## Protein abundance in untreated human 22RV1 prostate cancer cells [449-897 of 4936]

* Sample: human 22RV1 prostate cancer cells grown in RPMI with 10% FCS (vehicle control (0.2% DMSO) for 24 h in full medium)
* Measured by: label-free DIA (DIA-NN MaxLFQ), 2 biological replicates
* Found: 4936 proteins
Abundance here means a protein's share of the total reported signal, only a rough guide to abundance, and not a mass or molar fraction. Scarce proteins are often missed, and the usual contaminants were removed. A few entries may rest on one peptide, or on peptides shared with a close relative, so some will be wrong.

| symbol | description | share (%) |
| --- | --- | --- |
| DNAJC19 | Mitochondrial import inner membrane translocase subunit TIM14 | 0.035 |
| SNRPB2 | U2 small nuclear ribonucleoprotein B'' | 0.035 |
| HNRNPR | Heterogeneous nuclear ribonucleoprotein R | 0.035 |
| EIF2S2 | Eukaryotic translation initiation factor 2 subunit 2 | 0.035 |
| POLR1G | DNA-directed RNA polymerase I subunit RPA34 | 0.035 |
| VCP | Transitional endoplasmic reticulum ATPase | 0.034 |
| DCXR | L-xylulose reductase | 0.034 |
| PSMA5 | Proteasome subunit alpha type-5 | 0.034 |
| RPE | Ribulose-phosphate 3-epimerase | 0.034 |
| HEBP2 | Heme-binding protein 2 | 0.034 |
| MGST2 | Microsomal glutathione S-transferase 2 | 0.034 |
| TXNDC5 | Thioredoxin domain-containing protein 5 | 0.034 |
| UBE2Z | Ubiquitin-conjugating enzyme E2 Z | 0.034 |
| GDI2 | Rab GDP dissociation inhibitor beta | 0.034 |
| ERGIC1 | Endoplasmic reticulum-Golgi intermediate compartment protein 1 | 0.034 |
| CHMP1A | Charged multivesicular body protein 1a | 0.034 |
| MYL1 | Myosin light chain 1/3, skeletal muscle isoform | 0.034 |
| RPL9 | Large ribosomal subunit protein uL6 | 0.034 |
| LAMTOR1 | Ragulator complex protein LAMTOR1 | 0.034 |
| HNRNPL | Heterogeneous nuclear ribonucleoprotein L | 0.033 |
| KLC2 | Kinesin light chain 2 | 0.033 |
| IAH1 | Isoamyl acetate-hydrolyzing esterase 1 homolog | 0.033 |
| TKT | Transketolase | 0.033 |
| PFDN2 | Prefoldin subunit 2 | 0.033 |
| NDUFB6 | NADH dehydrogenase [ubiquinone] 1 beta subcomplex subunit 6 | 0.033 |
| MB | Myoglobin | 0.033 |
| RPS21 | Small ribosomal subunit protein eS21 | 0.033 |
| PSMA3 | Proteasome subunit alpha type-3 | 0.033 |
| RPS25 | Small ribosomal subunit protein eS25 | 0.033 |
| TUBB2A | Tubulin beta-2A chain | 0.033 |
| PMM2 | Phosphomannomutase 2 | 0.033 |
| APEX1 | DNA repair nuclease/redox regulator APEX1 | 0.033 |
| PSMC6 | 26S proteasome regulatory subunit 10B | 0.033 |
| PBK | Lymphokine-activated killer T-cell-originated protein kinase | 0.033 |
| DTYMK | Thymidylate kinase | 0.033 |
| PAK2 | Serine/threonine-protein kinase PAK 2 | 0.033 |
| MMAB | Corrinoid adenosyltransferase MMAB | 0.032 |
| CAPNS1 | Calpain small subunit 1 | 0.032 |
| RPS9 | Small ribosomal subunit protein uS4 | 0.032 |
| MAGOH/MAGOHB | Protein mago nashi homolog | 0.032 |
| NFKB1 | Nuclear factor NF-kappa-B p105 subunit | 0.032 |
| PLEC | Plectin | 0.032 |
| FAM162A | Protein FAM162A | 0.032 |
| AK3 | GTP:AMP phosphotransferase AK3, mitochondrial | 0.032 |
| CEP290 | Centrosomal protein of 290 kDa | 0.032 |
| GLOD4 | Glyoxalase domain-containing protein 4 | 0.032 |
| CREB1 | Cyclic AMP-responsive element-binding protein 1 | 0.032 |
| GGT1 | Glutathione hydrolase 1 proenzyme | 0.032 |
| PSMA4 | Proteasome subunit alpha type-4 | 0.032 |
| DBNL | Drebrin-like protein | 0.032 |
| PHB1 | Prohibitin 1 | 0.032 |
| PPT1 | Palmitoyl-protein thioesterase 1 | 0.031 |
| PGRMC2 | Membrane-associated progesterone receptor component 2 | 0.031 |
| EIF3F | Eukaryotic translation initiation factor 3 subunit F | 0.031 |
| EEF1G | Elongation factor 1-gamma | 0.031 |
| TBCA | Tubulin-specific chaperone A | 0.031 |
| TMOD3 | Tropomodulin-3 | 0.031 |
| PDLIM1 | PDZ and LIM domain protein 1 | 0.031 |
| PIR | Pirin | 0.031 |
| ILF2 | Interleukin enhancer-binding factor 2 | 0.031 |
| HNRNPA0 | Heterogeneous nuclear ribonucleoprotein A0 | 0.031 |
| SARG | Specifically androgen-regulated gene protein | 0.031 |
| PCNP | PEST proteolytic signal-containing nuclear protein | 0.031 |
| PAIP1 | Polyadenylate-binding protein-interacting protein 1 | 0.031 |
| SLIRP | SRA stem-loop-interacting RNA-binding protein, mitochondrial | 0.031 |
| RPL27 | Large ribosomal subunit protein eL27 | 0.031 |
| FLNC | Filamin-C | 0.031 |
| MAT2B | Methionine adenosyltransferase 2 subunit beta | 0.031 |
| PHB2 | Prohibitin-2 | 0.03 |
| PSMC2 | 26S proteasome regulatory subunit 7 | 0.03 |
| PGAM5 | Serine/threonine-protein phosphatase PGAM5, mitochondrial | 0.03 |
| STOML2 | Stomatin-like protein 2, mitochondrial | 0.03 |
| STAU1 | Double-stranded RNA-binding protein Staufen homolog 1 | 0.03 |
| LYPLA2 | Acyl-protein thioesterase 2 | 0.03 |
| LARP4 | La-related protein 4 | 0.03 |
| RPS17 | Small ribosomal subunit protein eS17 | 0.03 |
| RPL4 | Large ribosomal subunit protein uL4 | 0.03 |
| TRAPPC3 | Trafficking protein particle complex subunit 3 | 0.03 |
| DNAJA2 | DnaJ homolog subfamily A member 2 | 0.03 |
| STX12 | Syntaxin-12 | 0.03 |
| XRCC5 | X-ray repair cross-complementing protein 5 | 0.03 |
| MSH2 | DNA mismatch repair protein Msh2 | 0.03 |
| FLNB | Filamin-B | 0.03 |
| COX5A | Cytochrome c oxidase subunit 5A, mitochondrial | 0.03 |
| CCT2 | T-complex protein 1 subunit beta | 0.03 |
| HYOU1 | Hypoxia up-regulated protein 1 | 0.03 |
| ATP1B1 | Sodium/potassium-transporting ATPase subunit beta-1 | 0.029 |
| ZNF324 | Zinc finger protein 324A | 0.029 |
| SPCS3 | Signal peptidase complex subunit 3 | 0.029 |
| TRIR | Telomerase RNA component interacting RNase | 0.029 |
| ADRM1 | Proteasomal ubiquitin receptor ADRM1 | 0.029 |
| MRPL38 | Large ribosomal subunit protein mL38 | 0.029 |
| UGDH | UDP-glucose 6-dehydrogenase | 0.029 |
| BAX | Apoptosis regulator BAX | 0.029 |
| ARPC4 | Actin-related protein 2/3 complex subunit 4 | 0.029 |
| MLF2 | Myeloid leukemia factor 2 | 0.029 |
| CARHSP1 | Calcium-regulated heat-stable protein 1 | 0.029 |
| UCK2 | Uridine-cytidine kinase 2 | 0.029 |
| ITGB1 | Integrin beta-1 | 0.029 |
| DFFA | DNA fragmentation factor subunit alpha | 0.029 |
| NACA | Nascent polypeptide-associated complex subunit alpha, muscle-specific form | 0.029 |
| RPS11 | Small ribosomal subunit protein uS17 | 0.029 |
| APRT | Adenine phosphoribosyltransferase | 0.029 |
| GGH | Gamma-glutamyl hydrolase | 0.029 |
| BAIAP2 | BAR/IMD domain-containing adapter protein 2 | 0.029 |
| DNAJB1 | DnaJ homolog subfamily B member 1 | 0.029 |
| PDCD10 | Programmed cell death protein 10 | 0.029 |
| TNKS1BP1 | 182 kDa tankyrase-1-binding protein | 0.028 |
| RALY | RNA-binding protein Raly | 0.028 |
| DENR | Density-regulated protein | 0.028 |
| CCT6A | T-complex protein 1 subunit zeta | 0.028 |
| NUP153 | Nuclear pore complex protein Nup153 | 0.028 |
| COPS8 | COP9 signalosome complex subunit 8 | 0.028 |
| CCT7 | T-complex protein 1 subunit eta | 0.028 |
| HMGN1 | Non-histone chromosomal protein HMG-14 | 0.028 |
| RFC2 | Replication factor C subunit 2 | 0.028 |
| DNAJA3 | DnaJ homolog subfamily A member 3, mitochondrial | 0.028 |
| AIMP2 | Aminoacyl tRNA synthase complex-interacting multifunctional protein 2 | 0.028 |
| MAPK1 | Mitogen-activated protein kinase 1 | 0.028 |
| RAB7A | Ras-related protein Rab-7a | 0.028 |
| RPS15 | Small ribosomal subunit protein uS19 | 0.028 |
| LUM | Lumican | 0.027 |
| SYNCRIP | Heterogeneous nuclear ribonucleoprotein Q | 0.027 |
| PSAP | Prosaposin | 0.027 |
| DPM3 | Dolichol-phosphate mannosyltransferase subunit 3 | 0.027 |
| ARHGAP1 | Rho GTPase-activating protein 1 | 0.027 |
| RAB28 | Ras-related protein Rab-28 | 0.027 |
| PPP3CA | Protein phosphatase 3 catalytic subunit alpha | 0.027 |
| ACAT1 | Acetyl-CoA acetyltransferase, mitochondrial | 0.027 |
| POLR1B | DNA-directed RNA polymerase I subunit RPA2 | 0.027 |
| MKI67 | Proliferation marker protein Ki-67 | 0.027 |
| PSMC5 | 26S proteasome regulatory subunit 8 | 0.027 |
| PGK2 | Phosphoglycerate kinase 2 | 0.027 |
| CTNNA1 | Catenin alpha-1 | 0.027 |
| RPL7 | Large ribosomal subunit protein uL30 | 0.027 |
| MRRF | Ribosome-recycling factor, mitochondrial | 0.027 |
| FABP4 | Fatty acid-binding protein, adipocyte | 0.026 |
| MACROH2A1 | Core histone macro-H2A.1 | 0.026 |
| ST13 | Hsc70-interacting protein | 0.026 |
| PSMA2 | Proteasome subunit alpha type-2 | 0.026 |
| SOD2 | Superoxide dismutase [Mn], mitochondrial | 0.026 |
| RPS4X | Small ribosomal subunit protein eS4, X isoform | 0.026 |
| M6PR | Cation-dependent mannose-6-phosphate receptor | 0.026 |
| EEF1E1 | Eukaryotic translation elongation factor 1 epsilon-1 | 0.026 |
| ATP1B3 | Sodium/potassium-transporting ATPase subunit beta-3 | 0.026 |
| CKAP4 | Cytoskeleton-associated protein 4 | 0.026 |
| RPS8 | Small ribosomal subunit protein eS8 | 0.026 |
| TXNL1 | Thioredoxin-like protein 1 | 0.026 |
| CSTF2T | Cleavage stimulation factor subunit 2 tau variant | 0.026 |
| CHMP4B | Charged multivesicular body protein 4b | 0.026 |
| ZFYVE19 | Abscission/NoCut checkpoint regulator | 0.026 |
| UROD | Uroporphyrinogen decarboxylase | 0.026 |
| PAWR | PRKC apoptosis WT1 regulator protein | 0.026 |
| SCARB2 | Lysosome membrane protein 2 | 0.026 |
| TMED10 | Transmembrane emp24 domain-containing protein 10 | 0.026 |
| NDUFB11 | NADH dehydrogenase [ubiquinone] 1 beta subcomplex subunit 11, mitochondrial | 0.025 |
| F11R | Junctional adhesion molecule A | 0.025 |
| SKP1 | S-phase kinase-associated protein 1 | 0.025 |
| TFG | Protein TFG | 0.025 |
| TYMS | Thymidylate synthase | 0.025 |
| PRB1 | Basic salivary proline-rich protein 1 | 0.025 |
| USP5 | Ubiquitin carboxyl-terminal hydrolase 5 | 0.025 |
| FUBP3 | Far upstream element-binding protein 3 | 0.025 |
| POLD1 | DNA polymerase delta catalytic subunit | 0.025 |
| DDAH2 | Putative hydrolase DDAH2 | 0.025 |
| JPT2 | Jupiter microtubule associated homolog 2 | 0.025 |
| DNAJC9 | DnaJ homolog subfamily C member 9 | 0.025 |
| SLC25A6 | ADP/ATP translocase 3 | 0.025 |
| LGALS7 | Galectin-7 | 0.025 |
| ARHGEF12 | Rho guanine nucleotide exchange factor 12 | 0.025 |
| MORF4L2 | Mortality factor 4-like protein 2 | 0.025 |
| RAE1 | mRNA export factor RAE1 | 0.025 |
| RPL3 | Large ribosomal subunit protein uL3 | 0.025 |
| DHX9 | ATP-dependent RNA helicase A | 0.025 |
| NAA10 | N-alpha-acetyltransferase 10 | 0.024 |
| RAP1A | Ras-related protein Rap-1A | 0.024 |
| CYB5B | Cytochrome b5 type B | 0.024 |
| TBCB | Tubulin-folding cofactor B | 0.024 |
| ELAVL1 | ELAV-like protein 1 | 0.024 |
| VPS25 | Vacuolar protein-sorting-associated protein 25 | 0.024 |
| DCTPP1 | dCTP pyrophosphatase 1 | 0.024 |
| IMPDH2 | Inosine-5'-monophosphate dehydrogenase 2 | 0.024 |
| RPRD1B | Regulation of nuclear pre-mRNA domain-containing protein 1B | 0.024 |
| IPO7 | Importin-7 | 0.024 |
| CRKL | Crk-like protein | 0.024 |
| RCN2 | Reticulocalbin-2 | 0.024 |
| PSMA6 | Proteasome subunit alpha type-6 | 0.024 |
| RPL6 | Large ribosomal subunit protein eL6 | 0.024 |
| CTAG1A | Cancer/testis antigen 1 | 0.024 |
| AARS1 | Alanine--tRNA ligase, cytoplasmic | 0.024 |
| CNPY2 | Protein canopy homolog 2 | 0.023 |
| PNPO | Pyridoxine-5'-phosphate oxidase | 0.023 |
| ATP5MJ | ATP synthase F(0) complex subunit j, mitochondrial | 0.023 |
| WBP2 | WW domain-binding protein 2 | 0.023 |
| MSN | Moesin | 0.023 |
| IFT122 | Intraflagellar transport protein 122 homolog | 0.023 |
| SNW1 | SNW domain-containing protein 1 | 0.023 |
| RPL19 | Large ribosomal subunit protein eL19 | 0.023 |
| RCC1 | Regulator of chromosome condensation | 0.023 |
| SRPRB | Signal recognition particle receptor subunit beta | 0.023 |
| BCCIP | BRCA2 and CDKN1A-interacting protein | 0.023 |
| AHCY | Adenosylhomocysteinase | 0.023 |
| TPP1 | Tripeptidyl-peptidase 1 | 0.023 |
| SNRPD3 | Small nuclear ribonucleoprotein Sm D3 | 0.023 |
| ACTN1 | Alpha-actinin-1 | 0.023 |
| APOO | MICOS complex subunit MIC26 | 0.023 |
| EIF6 | Eukaryotic translation initiation factor 6 | 0.023 |
| ECI2 | Enoyl-CoA delta isomerase 2 | 0.023 |
| DDX39B | Spliceosome RNA helicase DDX39B | 0.023 |
| PKP3 | Plakophilin-3 | 0.023 |
| ECH1 | Delta(3,5)-Delta(2,4)-dienoyl-CoA isomerase, mitochondrial | 0.023 |
| SLBP | Histone RNA hairpin-binding protein | 0.023 |
| PCK2 | Phosphoenolpyruvate carboxykinase [GTP], mitochondrial | 0.023 |
| CISD1 | CDGSH iron-sulfur domain-containing protein 1 | 0.023 |
| PSPC1 | Paraspeckle component 1 | 0.023 |
| TIAL1 | Nucleolysin TIAR | 0.023 |
| EIF1AY/EIF1AX | Eukaryotic translation initiation factor 1A, Y-chromosomal | 0.022 |
| DERPC | Decreased expression in renal and prostate cancer protein | 0.022 |
| RRP1 | Ribosomal RNA processing protein 1 homolog A | 0.022 |
| VDAC2 | Non-selective voltage-gated ion channel VDAC2 | 0.022 |
| RSU1 | Ras suppressor protein 1 | 0.022 |
| VDAC1 | Non-selective voltage-gated ion channel VDAC1 | 0.022 |
| PYM1 | Partner of Y14 and mago | 0.022 |
| HP1BP3 | Heterochromatin protein 1-binding protein 3 | 0.022 |
| UBAP2 | Ubiquitin-associated protein 2 | 0.022 |
| SCARB1 | Scavenger receptor class B member 1 | 0.022 |
| PSMB1 | Proteasome subunit beta type-1 | 0.022 |
| TCP1 | T-complex protein 1 subunit alpha | 0.022 |
| KIF4A | Chromosome-associated kinesin KIF4A | 0.022 |
| SAR1A | Small COPII coat GTPase SAR1A | 0.022 |
| NAPG | Gamma-soluble NSF attachment protein | 0.022 |
| HSP90AB4P | Putative heat shock protein HSP 90-beta 4 | 0.022 |
| LYZ | Lysozyme C | 0.022 |
| ASAH1 | Acid ceramidase | 0.022 |
| CTSB | Cathepsin B | 0.022 |
| CD2BP2 | CD2 antigen cytoplasmic tail-binding protein 2 | 0.022 |
| CLTB | Clathrin light chain B | 0.022 |
| DENND1A | DENN domain-containing protein 1A | 0.022 |
| OSTF1 | Osteoclast-stimulating factor 1 | 0.022 |
| LMNB1 | Lamin-B1 | 0.022 |
| MBNL1 | Muscleblind-like protein 1 | 0.022 |
| DNM1L | Dynamin-1-like protein | 0.022 |
| MAVS | Mitochondrial antiviral-signaling protein | 0.022 |
| RPL28 | Large ribosomal subunit protein eL28 | 0.022 |
| PSMC1 | 26S proteasome regulatory subunit 4 | 0.022 |
| DDX3X | ATP-dependent RNA helicase DDX3X | 0.022 |
| GM2A | Ganglioside GM2 activator | 0.022 |
| IDH3A | Isocitrate dehydrogenase [NAD] subunit alpha, mitochondrial | 0.022 |
| CLTC | Clathrin heavy chain 1 | 0.022 |
| CNDP2 | Cytosolic non-specific dipeptidase | 0.022 |
| SYPL1 | Synaptophysin-like protein 1 | 0.021 |
| POF1B | Protein POF1B | 0.021 |
| ACLY | ATP-citrate synthase | 0.021 |
| UQCRC2 | Cytochrome b-c1 complex subunit 2, mitochondrial | 0.021 |
| GDF15 | Growth/differentiation factor 15 | 0.021 |
| CDC37 | Hsp90 co-chaperone Cdc37 | 0.021 |
| RPN1 | Dolichyl-diphosphooligosaccharide--protein glycosyltransferase subunit 1 | 0.021 |
| CSE1L | Exportin-2 | 0.021 |
| SDF2L1 | Stromal cell-derived factor 2-like protein 1 | 0.021 |
| BTF3 | Transcription factor BTF3 | 0.021 |
| TMCO1 | Calcium load-activated calcium channel | 0.021 |
| EPRS1 | Bifunctional glutamate/proline--tRNA ligase | 0.021 |
| STMN1 | Stathmin | 0.021 |
| VTA1 | Vacuolar protein sorting-associated protein VTA1 homolog | 0.021 |
| ZYX | Zyxin | 0.021 |
| SF3A3 | Splicing factor 3A subunit 3 | 0.021 |
| DR1 | Protein Dr1 | 0.021 |
| VPS4B | Vacuolar protein sorting-associated protein 4B | 0.021 |
| ITPA | Inosine triphosphate pyrophosphatase | 0.021 |
| RPL15 | Large ribosomal subunit protein eL15 | 0.021 |
| MYOF | Myoferlin | 0.021 |
| GSN | Gelsolin | 0.021 |
| RPL27A | Large ribosomal subunit protein uL15 | 0.021 |
| DHRS2 | Dehydrogenase/reductase SDR family member 2, mitochondrial | 0.021 |
| NDUFA13 | NADH dehydrogenase [ubiquinone] 1 alpha subcomplex subunit 13 | 0.021 |
| DDAH1 | N(G),N(G)-dimethylarginine dimethylaminohydrolase 1 | 0.021 |
| UBE2D2 | Ubiquitin-conjugating enzyme E2 D2 | 0.021 |
| DAG1 | Dystroglycan 1 | 0.021 |
| DAZAP1 | DAZ-associated protein 1 | 0.02 |
| SF3A1 | Splicing factor 3A subunit 1 | 0.02 |
| DLST | Dihydrolipoyllysine-residue succinyltransferase component of 2-oxoglutarate dehydrogenase complex, mitochondrial | 0.02 |
| RCN1 | Reticulocalbin-1 | 0.02 |
| CANX | Calnexin | 0.02 |
| CHMP5 | Charged multivesicular body protein 5 | 0.02 |
| GINS2 | DNA replication complex GINS protein PSF2 | 0.02 |
| NDUFB3 | NADH dehydrogenase [ubiquinone] 1 beta subcomplex subunit 3 | 0.02 |
| H1-0 | Histone H1.0 | 0.02 |
| IRGQ | Immunity-related GTPase family Q protein | 0.02 |
| ATP5MF | ATP synthase F(0) complex subunit f, mitochondrial | 0.02 |
| RBBP7 | Histone-binding protein RBBP7 | 0.02 |
| SCGB2A2 | Mammaglobin-A | 0.02 |
| KATNAL2 | Katanin p60 ATPase-containing subunit A-like 2 | 0.02 |
| PEX19 | Peroxisomal biogenesis factor 19 | 0.02 |
| HGH1 | Protein HGH1 homolog | 0.02 |
| HJURP | Holliday junction recognition protein | 0.02 |
| BPNT1 | 3'(2'),5'-bisphosphate nucleotidase 1 | 0.02 |
| C11orf54 | Ester hydrolase C11orf54 | 0.02 |
| FDPS | Farnesyl pyrophosphate synthase | 0.02 |
| CCT5 | T-complex protein 1 subunit epsilon | 0.02 |
| GCLM | Glutamate--cysteine ligase regulatory subunit | 0.02 |
| HNRNPC | Heterogeneous nuclear ribonucleoproteins C1/C2 | 0.02 |
| DNAJA1 | DnaJ homolog subfamily A member 1 | 0.02 |
| ALDH9A1 | 4-trimethylaminobutyraldehyde dehydrogenase | 0.02 |
| ACTR1B | Beta-centractin | 0.02 |
| PGAM2 | Phosphoglycerate mutase 2 | 0.02 |
| CAND1 | Cullin-associated NEDD8-dissociated protein 1 | 0.02 |
| ATIC | Bifunctional purine biosynthesis protein ATIC | 0.019 |
| PON2 | Serum paraoxonase/arylesterase 2 | 0.019 |
| PSMC4 | 26S proteasome regulatory subunit 6B | 0.019 |
| SSB | Lupus La protein | 0.019 |
| SND1 | Staphylococcal nuclease domain-containing protein 1 | 0.019 |
| NARS1 | Asparagine--tRNA ligase, cytoplasmic | 0.019 |
| UBE2R2 | Ubiquitin-conjugating enzyme E2 R2 | 0.019 |
| FOXA1 | Hepatocyte nuclear factor 3-alpha | 0.019 |
| SNU13 | NHP2-like protein 1 | 0.019 |
| RPL32 | Large ribosomal subunit protein eL32 | 0.019 |
| PSMB6 | Proteasome subunit beta type-6 | 0.019 |
| UBFD1 | Ubiquitin domain-containing protein UBFD1 | 0.019 |
| WASF2 | Actin-binding protein WASF2 | 0.019 |
| CRIP2 | Cysteine-rich protein 2 | 0.019 |
| SPCS2 | Signal peptidase complex subunit 2 | 0.019 |
| ACOT7 | Cytosolic acyl coenzyme A thioester hydrolase | 0.019 |
| PAXX | Protein PAXX | 0.019 |
| TOMM70 | Mitochondrial import receptor subunit TOM70 | 0.019 |
| FTH1 | Ferritin heavy chain | 0.019 |
| TMA7 | Translation machinery-associated protein 7 | 0.019 |
| SCO2 | Protein SCO2 homolog, mitochondrial | 0.019 |
| RAB6A | Ras-related protein Rab-6A | 0.019 |
| BAG3 | BAG family molecular chaperone regulator 3 | 0.019 |
| EIF2S1 | Eukaryotic translation initiation factor 2 subunit 1 | 0.019 |
| HCFC1 | Host cell factor 1 | 0.019 |
| ERO1A | ERO1-like protein alpha | 0.019 |
| EIF3K | Eukaryotic translation initiation factor 3 subunit K | 0.019 |
| NUP58 | Nucleoporin p58/p45 | 0.019 |
| PSMD5 | 26S proteasome non-ATPase regulatory subunit 5 | 0.019 |
| PPIE | Peptidyl-prolyl cis-trans isomerase E | 0.019 |
| TOR1AIP1 | Torsin-1A-interacting protein 1 | 0.019 |
| RBM4 | RNA-binding protein 4 | 0.019 |
| MPZL1 | Myelin protein zero-like protein 1 | 0.019 |
| SF3B1 | Splicing factor 3B subunit 1 | 0.019 |
| CORO1B | Coronin-1B | 0.019 |
| CHMP2B | Charged multivesicular body protein 2b | 0.019 |
| PPID | Peptidyl-prolyl cis-trans isomerase D | 0.018 |
| ANXA4 | Annexin A4 | 0.018 |
| PPP2CA | Serine/threonine-protein phosphatase 2A catalytic subunit alpha isoform | 0.018 |
| PLOD3 | Multifunctional procollagen lysine hydroxylase and glycosyltransferase LH3 | 0.018 |
| PPIF | Peptidyl-prolyl cis-trans isomerase F, mitochondrial | 0.018 |
| SYAP1 | Synapse-associated protein 1 | 0.018 |
| LAMTOR3 | Ragulator complex protein LAMTOR3 | 0.018 |
| GNA13 | Guanine nucleotide-binding protein subunit alpha-13 | 0.018 |
| RBM14 | RNA-binding protein 14 | 0.018 |
| PSMB7 | Proteasome subunit beta type-7 | 0.018 |
| DCPS | m7GpppX diphosphatase | 0.018 |
| POLE3 | DNA polymerase epsilon subunit 3 | 0.018 |
| AGFG1 | Arf-GAP domain and FG repeat-containing protein 1 | 0.018 |
| VASP | Vasodilator-stimulated phosphoprotein | 0.018 |
| CXADR | Coxsackievirus and adenovirus receptor | 0.018 |
| CYCS | Cytochrome c | 0.018 |
| RPS27 | Small ribosomal subunit protein eS27 | 0.018 |
| COPZ1 | Coatomer subunit zeta-1 | 0.018 |
| UCHL3 | Ubiquitin carboxyl-terminal hydrolase isozyme L3 | 0.018 |
| DDX17 | Probable ATP-dependent RNA helicase DDX17 | 0.018 |
| NUTF2 | Nuclear transport factor 2 | 0.018 |
| LOX | Protein-lysine 6-oxidase | 0.018 |
| THUMPD1 | THUMP domain-containing protein 1 | 0.018 |
| ACP1 | Low molecular weight phosphotyrosine protein phosphatase | 0.018 |
| SF3B4 | Splicing factor 3B subunit 4 | 0.018 |
| NTPCR | Cancer-related nucleoside-triphosphatase | 0.018 |
| PLBD2 | Putative phospholipase B-like 2 | 0.018 |
| SERPINA12 | Serpin A12 | 0.018 |
| CTSZ | Cathepsin Z | 0.018 |
| TEX264 | Testis-expressed protein 264 | 0.018 |
| PDCL3 | Phosducin-like protein 3 | 0.018 |
| CSTF2 | Cleavage stimulation factor subunit 2 | 0.018 |
| CHRAC1 | Chromatin accessibility complex protein 1 | 0.018 |
| NOP16 | Nucleolar protein 16 | 0.018 |
| PPIL1 | Peptidyl-prolyl cis-trans isomerase-like 1 | 0.018 |
| USP14 | Ubiquitin carboxyl-terminal hydrolase 14 | 0.018 |
| YRDC | Threonylcarbamoyl-AMP synthase | 0.018 |
| DNAAF5 | Dynein axonemal assembly factor 5 | 0.018 |
| DNAH1 | Dynein axonemal heavy chain 1 | 0.018 |
| LZIC | Protein LZIC | 0.018 |
| ATP5F1D | ATP synthase F(1) complex subunit delta, mitochondrial | 0.018 |
| RPL14 | Large ribosomal subunit protein eL14 | 0.018 |
| SNRPD2 | Small nuclear ribonucleoprotein Sm D2 | 0.017 |
| RPS16 | Small ribosomal subunit protein uS9 | 0.017 |
| TNPO1 | Transportin-1 | 0.017 |
| ENAH | Protein enabled homolog | 0.017 |
| MTHFD2 | Bifunctional methylenetetrahydrofolate dehydrogenase/cyclohydrolase, mitochondrial | 0.017 |
| ULK1 | Serine/threonine-protein kinase ULK1 | 0.017 |
| FKBP4 | Peptidyl-prolyl cis-trans isomerase FKBP4 | 0.017 |
| METAP2 | Methionine aminopeptidase 2 | 0.017 |
| SEC16A | Protein transport protein Sec16A | 0.017 |
| MYG1 | MYG1 exonuclease | 0.017 |
| SGTA | Small glutamine-rich tetratricopeptide repeat-containing protein alpha | 0.017 |
| C3 | Complement C3 | 0.017 |
| CAPN2 | Calpain-2 catalytic subunit | 0.017 |
| RPS28 | Small ribosomal subunit protein eS28 | 0.017 |
| NUP62 | Nuclear pore glycoprotein p62 | 0.017 |
| RPL10 | Large ribosomal subunit protein uL16 | 0.017 |
| BCAS2 | Pre-mRNA-splicing factor SPF27 | 0.017 |
| UCHL5 | Ubiquitin carboxyl-terminal hydrolase isozyme L5 | 0.017 |
| UVRAG | UV radiation resistance-associated gene protein | 0.017 |
| CTSA | Lysosomal protective protein | 0.017 |
| PNP | Purine nucleoside phosphorylase | 0.017 |
| SEC31A | Protein transport protein Sec31A | 0.017 |
| H1-10 | Histone H1.10 | 0.017 |
| ISYNA1 | Inositol-3-phosphate synthase 1 | 0.017 |
| ACO2 | Aconitate hydratase, mitochondrial | 0.017 |
| TMUB1 | Transmembrane and ubiquitin-like domain-containing protein 1 | 0.017 |
| PLGRKT | Plasminogen receptor (KT) | 0.017 |
| DES | Desmin | 0.017 |
| EIF3E | Eukaryotic translation initiation factor 3 subunit E | 0.017 |
| CPSF6 | Cleavage and polyadenylation specificity factor subunit 6 | 0.017 |
| FAHD1 | Oxaloacetate tautomerase FAHD1, mitochondrial | 0.017 |
| ZZEF1 | Zinc finger ZZ-type and EF-hand domain-containing protein 1 | 0.017 |
| LARP4B | La-related protein 4B | 0.017 |
| PIH1D1 | PIH1 domain-containing protein 1 | 0.017 |
| SLC7A5 | Large neutral amino acids transporter small subunit 1 | 0.017 |
| MRPL46 | Large ribosomal subunit protein mL46 | 0.017 |
| TMEM126A | Transmembrane protein 126A | 0.017 |
| SLC25A22 | Mitochondrial glutamate carrier 1 | 0.017 |
| NUP35 | Nucleoporin NUP35 | 0.017 |
| ACAA1 | 3-ketoacyl-CoA thiolase, peroxisomal | 0.017 |
| MRPS16 | Small ribosomal subunit protein bS16m | 0.016 |
| TOMM34 | Mitochondrial import receptor subunit TOM34 | 0.016 |
| DLAT | Dihydrolipoyllysine-residue acetyltransferase component of pyruvate dehydrogenase complex, mitochondrial | 0.016 |
| QKI | KH domain-containing RNA-binding protein QKI | 0.016 |
| GBA1 | Lysosomal acid glucosylceramidase | 0.016 |
| STRAP | Serine-threonine kinase receptor-associated protein | 0.016 |
| PSMB2 | Proteasome subunit beta type-2 | 0.016 |
| IGBP1 | Immunoglobulin-binding protein 1 | 0.016 |
| ITGA3 | Integrin alpha-3 | 0.016 |
| SENP1 | Sentrin-specific protease 1 | 0.016 |
| ENO2 | Gamma-enolase | 0.016 |
| UBE2S | Ubiquitin-conjugating enzyme E2 S | 0.016 |
| AHSA1 | Activator of 90 kDa heat shock protein ATPase homolog 1 | 0.016 |
| NFYB | Nuclear transcription factor Y subunit beta | 0.016 |
| SUCLG1 | Succinate--CoA ligase [ADP/GDP-forming] subunit alpha, mitochondrial | 0.016 |
| ATP6V1A | V-type proton ATPase catalytic subunit A | 0.016 |
| LIMA1 | LIM domain and actin-binding protein 1 | 0.016 |
| NHP2 | H/ACA ribonucleoprotein complex subunit 2 | 0.016 |
| RTCB | RNA-splicing ligase RtcB homolog | 0.016 |
| VMA21 | Vacuolar ATPase assembly integral membrane protein VMA21 | 0.016 |
| PPARD | Peroxisome proliferator-activated receptor delta | 0.016 |
| GINS3 | DNA replication complex GINS protein PSF3 | 0.016 |
| RHOA | Transforming protein RhoA | 0.016 |
| C8orf82 | UPF0598 protein C8orf82 | 0.016 |
| SRM | Spermidine synthase | 0.016 |